ENTPD1, ectonucleoside triphosphate diphosphohydrolase 1 in Equus caballus

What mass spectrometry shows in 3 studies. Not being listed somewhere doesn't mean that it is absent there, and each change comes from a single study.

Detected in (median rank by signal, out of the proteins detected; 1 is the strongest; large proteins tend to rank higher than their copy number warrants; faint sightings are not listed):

* deep digital flexor tendon — #520 of 3900 (1 study)
* superficial digital flexor tendon — #600 of 4600 (1 study)
* common digital extensor tendon — #660 of 3800 (1 study)
* right atrium — #2000 of 4800 (1 study)
* left atrium — #2100 of 3500 (2 studies, 1500 to 2600)
* right ventricle — #2400 of 4600 (1 study)
* left ventricle — #2500 of 4500 (1 study)